Homo sapiens RANBP5 RAN binding protein 5, isoform CRA_d

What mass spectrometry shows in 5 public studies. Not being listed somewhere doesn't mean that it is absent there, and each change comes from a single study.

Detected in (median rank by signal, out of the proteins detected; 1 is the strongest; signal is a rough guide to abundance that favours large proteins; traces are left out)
  T2 cells — #130 of 4700 (1 study)
  coronary artery smooth muscle cells — #210 of 3600 (2 studies, 170 to 260)

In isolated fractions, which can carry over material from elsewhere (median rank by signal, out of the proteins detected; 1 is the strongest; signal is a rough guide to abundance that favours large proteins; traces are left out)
  Man-13 embryonic stem cells, culture medium — #250 of 2300 (1 study)

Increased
  surface proteins of human monocyte-derived macrophages differentiated in culture from CD14+ blood monocytes; interleukin-4 (M2a polarisation) vs M-CSF-only control: 2.6x (n=2)